# SPTBN2, Spectrin beta chain in Macaca mulatta

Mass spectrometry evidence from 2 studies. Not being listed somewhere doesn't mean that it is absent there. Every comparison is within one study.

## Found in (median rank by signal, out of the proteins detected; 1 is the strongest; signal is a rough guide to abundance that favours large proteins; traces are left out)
  frontal pole	rank 710 of 6000 (1 study)
  hippocampus	rank 710 of 5800 (1 study)
  superior temporal gyrus	rank 870 of 6000 (1 study)
  supramarginal gyrus	rank 960 of 6200 (1 study)
  thyroid gland	rank 1100 of 5000 (1 study)
  carotid artery	rank 1300 of 4500 (1 study)
  duodenum	rank 1500 of 5900 (1 study)
  skin of back	rank 1500 of 5300 (1 study)
  hypothalamus	rank 1800 of 6100 (1 study)
  pancreas	rank 2100 of 5300 (1 study)
  facial skin	rank 1800 of 3400 (1 study)
  kidney	rank 3000 of 5900 (1 study)
  adrenal gland	rank 3400 of 7100 (1 study)
  ovary	rank 2800 of 4400 (1 study)
  stomach	rank 4200 of 6600 (1 study)
  pituitary gland	rank 4500 of 7200 (1 study)

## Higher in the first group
  lens nucleus of female rhesus macaques; water-insoluble vs water-soluble fraction, young: quantified only in young insoluble (n=4)